Pseudomonas putida PP_4904 (Motility protein, MotB family) [Q88DC3]

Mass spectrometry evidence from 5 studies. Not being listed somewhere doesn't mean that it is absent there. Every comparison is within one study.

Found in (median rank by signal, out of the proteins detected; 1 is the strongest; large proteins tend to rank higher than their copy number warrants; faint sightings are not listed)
• cultured cells; no. 1100 of 1900 (3 studies, 990 to 1300)

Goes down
• fleQ deletion vs parent strain, in engineered Pseudomonas putida KT2440 strain 2162 cells: quantified only in parent 2162 (n=4)
• evolved strain LSM1 vs parental strain JE3692, both in glucose minimal medium, in cells of engineered Pseudomonas putida KT2440 strains: 10x (n=4)
• evolved strain LSM1 vs parental strain JE3692, both in high sugar mixture medium, in cells of engineered Pseudomonas putida KT2440 strains: quantified only in Parental sugar mix (n=4)